== SOD2, Superoxide dismutase [Mn], mitochondrial, Macaca mulatta [Q8HXP2] ==

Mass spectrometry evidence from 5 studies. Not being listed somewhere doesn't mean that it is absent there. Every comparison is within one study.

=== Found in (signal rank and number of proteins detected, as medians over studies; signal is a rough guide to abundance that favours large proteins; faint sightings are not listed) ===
• heart; rank 72 of 3300 (1 study)
• hypothalamus; rank 110 of 6100 (1 study)
• liver; rank 100 of 4900 (1 study)
• frontal pole; rank 130 of 6000 (1 study)
• kidney; rank 160 of 5900 (1 study)
• thymus; rank 200 of 6800 (1 study)
• superior temporal gyrus; rank 200 of 6000 (1 study)
• hippocampus; rank 190 of 5800 (1 study)
• supramarginal gyrus; rank 210 of 6200 (1 study)
• stomach; rank 270 of 6600 (1 study)
• primary visual cortex; rank 120 of 1200 (1 study)
• fallopian tube; rank 290 of 6400 (1 study)
• spleen; rank 300 of 6400 (1 study)
• ovary; rank 260 of 4400 (1 study)
• skeletal muscle; rank 180 of 2000 (1 study)
• duodenum; rank 310 of 5900 (1 study)
• cecum; rank 330 of 6500 (1 study)
• lung; rank 340 of 6200 (1 study)
• dorsolateral prefrontal cortex; rank 150 of 1100 (1 study)
• entorhinal cortex; rank 170 of 1300 (1 study)
• pituitary gland; rank 430 of 7200 (1 study)
• ileocecum; rank 370 of 5300 (1 study)
• thyroid gland; rank 410 of 5000 (1 study)
• carotid artery; rank 430 of 4500 (1 study)
• facial skin; rank 380 of 3400 (1 study)
• skin of back; rank 500 of 5300 (1 study)
• femoral vein; rank 420 of 3300 (1 study)
• femoral artery; rank 490 of 3500 (1 study)
• aortic arch; rank 620 of 4800 (1 study)
• uterus; rank 630 of 4800 (1 study)
• seminal plasma; rank 630 of 1600 (1 study)
• cerebrospinal fluid; rank 460 of 750 (1 study)

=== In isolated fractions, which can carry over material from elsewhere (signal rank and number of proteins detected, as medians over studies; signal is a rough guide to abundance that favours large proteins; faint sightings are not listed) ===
• prefrontal cortex, heat-stable fraction; rank 180 of 1200 (1 study)

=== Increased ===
• supramarginal gyrus of the brain of female rhesus macaques; elderly (23-27 years) vs juvenile (3 years): 1.5x (n=4)